## RSP4, Flagellar radial spoke protein 4 in Chlamydomonas reinhardtii

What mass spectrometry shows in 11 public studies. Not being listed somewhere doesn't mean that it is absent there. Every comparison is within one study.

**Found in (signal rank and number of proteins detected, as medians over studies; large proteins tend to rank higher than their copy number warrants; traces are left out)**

* cultured cells  no. 1800 of 3500 (8 studies, middle half 1600 to 2200)

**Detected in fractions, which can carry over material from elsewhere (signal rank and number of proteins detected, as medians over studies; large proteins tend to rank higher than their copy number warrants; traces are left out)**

* cilia  no. 42 of 1000 (2 studies, 27 to 58)
* cultured cells, cilia  no. 200 of 820 (1 study)